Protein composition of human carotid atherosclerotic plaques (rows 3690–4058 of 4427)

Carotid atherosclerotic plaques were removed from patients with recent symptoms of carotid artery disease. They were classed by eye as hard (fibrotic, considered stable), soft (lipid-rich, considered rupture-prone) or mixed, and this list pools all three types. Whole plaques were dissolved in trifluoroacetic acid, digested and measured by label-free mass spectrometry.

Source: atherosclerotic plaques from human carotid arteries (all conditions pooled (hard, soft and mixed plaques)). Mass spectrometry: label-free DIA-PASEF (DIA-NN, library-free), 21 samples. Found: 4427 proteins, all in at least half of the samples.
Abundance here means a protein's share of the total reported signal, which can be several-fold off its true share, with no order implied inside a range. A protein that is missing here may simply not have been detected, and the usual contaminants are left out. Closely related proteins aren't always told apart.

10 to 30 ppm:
  ABAT
  ABCB7
  ABCD1
  ABCF3
  ABI2
  ABI3
  ABLIM3
  ACE
  ACOX3
  ACSS1
  ACYP1
  ACYP2
  ADAMTS13
  ADAMTSL1
  ADO
  AFAP1
  ALG12
  ANAPC7
  AP1G2
  AP5Z1
  ARHGAP9
  ARHGEF37
  ARIH1
  ASCC3
  ASPSCR1
  ATL1
  ATP2C1
  ATP9A
  BCAS2
  BICD2
  BIN1
  BIRC6
  BPIFA1
  BPIFB1
  C17orf58
  CASP7
  CCDC3
  CD300A
  CD302
  CDK4
  CDKN2AIP
  CELF2
  CENPV
  CHERP
  CHKB
  CHL1
  CHMP4A
  CHST15
  CLPTM1L
  CLPX
  CNNM3
  COG2
  COG5
  COMMD7
  CRADD
  CRLF3
  CRNKL1
  CRYBG1
  CSNK1D/CSNK1E
  CUL4B
  DAB2IP
  DAGLB
  DBH
  DCAKD
  DEF6
  DHX30
  DIP2A/DIP2C
  DIP2C
  DNAJB2
  DNAJB9
  DNASE1L3
  DOK3
  DOP1B
  EBNA1BP2
  EIF2B4
  ELMOD2
  EMC2
  EMC3
  EMC4
  EXOSC5
  EXTL2
  FAHD2A
  FAM177A1
  FAM91A1
  FAM98B
  FAS
  FBXL8
  FIBIN
  FPGT
  FRYL
  GAMT
  GCHFR
  GP5
  GPAA1
  GSK3B
  GSTT2/GSTT2B
  GTF2F1
  GTPBP1
  HABP4
  HDAC2
  HDAC6
  HEATR1
  HFE
  HMOX2
  HPS5
  HSD17B7
  ICAM2
  IFIT3
  IGBP1
  IGF1
  IGLV2-18
  IKBKB
  INHBE
  INPP4B
  ITCH
  KALRN
  KCNMA1
  KGD4
  KLC2
  KPNA6
  LDAF1
  LGALS8
  LILRB4
  LILRB5
  LIMD1
  LOXL3
  LPCAT3
  LRCH4
  LRSAM1
  LSM14A
  LTN1
  LUZP1
  LY75
  MACROD1
  MAIP1
  MAN2B2
  MBLAC2
  MCM3
  MCMBP
  MIA2
  MON2
  MROH1
  MRPL11
  MRPS23
  MT-ND4
  MTMR1
  MTMR9
  MTR
  MYEF2
  MYOZ2
  MZT2B
  NADSYN1
  NAT1
  NBEAL1
  NBEAL2
  NCAM1
  NDUFA5
  NEDD4L
  NF1
  NFIC
  NISCH
  NMD3
  NMNAT1
  NUB1
  NUMB
  NUP107
  NUP160
  NXF1
  OAS1
  ODR4
  OGT
  OSBPL1A
  OSTM1
  PALD1
  PCYOX1L
  PDPK1/PDPK2P
  PELO
  PELP1
  PIGT
  PIN4
  PITPNA
  PLEKHA2
  PLEKHF2
  PLSCR4
  PODNL1
  POGLUT1
  POLR2A
  POLR2C
  PPIP5K2
  PPP1R14A
  PPP1R14B
  PPP1R2
  PPP1R3G
  PPP4R3A
  PPP6C
  PRKCB/PRKCA
  PRNP
  PRP4K
  PRPF4
  PRRC1
  PSPC1
  PTGFRN
  PTGR2
  PTPMT1
  PTPN12
  PUDP
  Q6ZSR9 (Uncharacterized protein FLJ45252)
  RAB2B
  RAB43
  RABGAP1L
  RAF1/ARAF
  RAPH1
  RASSF2
  RBM12B
  RBM25
  RBMS1
  RNASEL
  RNMT
  RPP30
  RRP12
  SAFB
  SARM1
  SCFD2
  SDR39U1
  SDS
  SEC23B
  SELENOO
  SF3A2
  SFRP1
  SHOC2
  SIRT2
  SKAP2
  SLC39A11
  SLC9A1
  SLIRP
  SLIT2
  SLTM
  SMARCB1
  SMDT1
  SMYD5
  SNF8
  SNRPB2
  SNRPF
  SNW1
  SNX30
  SORL1
  SRRM2
  SSH3
  ST14
  STAM
  STK3
  STUB1
  STX18
  STX5
  SUPT5H
  SYNJ1
  TAB1
  TBC1D1
  TBC1D15
  TBCE
  TCOF1
  TGFB2
  TIAL1
  TMPPE
  TNFSF13B
  TNPO2
  TOMM34
  TPCN1
  TPK1
  TPPP
  TRAPPC11
  TRAPPC6B
  TRAPPC8
  TRNT1
  TSKU
  TSTD1
  TTC21B
  TTC39B
  TTYH3
  TUBB1
  TUBGCP4
  TXNRD2
  U2SURP
  UGGT2
  USP11
  USP24
  VKORC1L1
  VMO1
  VNN1
  VNN2
  VPS37C
  VPS41
  WDFY4
  WDR13
  WDR47
  WDR82
  WRNIP1
  YY1
  ZC3H15
  ZFYVE16
  ZPR1
  ZSWIM8

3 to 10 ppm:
  AARSD1
  ACACA
  ANK3
  ARFGAP3
  ARMT1
  ATP11B
  BLOC1S4
  CASP3
  CDS2
  CLPP
  CLPTM1
  COG7
  CTCF
  DDB2
  DICER1
  DIS3
  DKK3
  DLG1
  DPM3
  FAT1
  FGD4
  FGR
  FHOD1
  GGACT
  GHITM
  GINM1
  GOLIM4
  GRK6
  H2AC20/H2AC18
  HACD4
  HDGFL2
  HDHD5
  HEATR5A
  HS2ST1
  HSPA14
  IHH
  LARP7
  LIG3
  LILRB2
  MAN1B1
  MPZL1
  MRPS2
  MRPS34
  MUSTN1
  NAA16/NAA15
  NELFB
  NHS
  NKIRAS2
  NXN
  OTULIN
  PAPOLA
  PCID2
  PGLYRP1
  PLA2G15
  PPP2R5B
  PRKAB1
  RBFOX2/RBFOX1
  RPTOR
  SLCO2B1
  SPTLC2
  TATDN1
  TBC1D5
  TBK1
  TMEM87A
  TPMT
  UBL5
  VPS50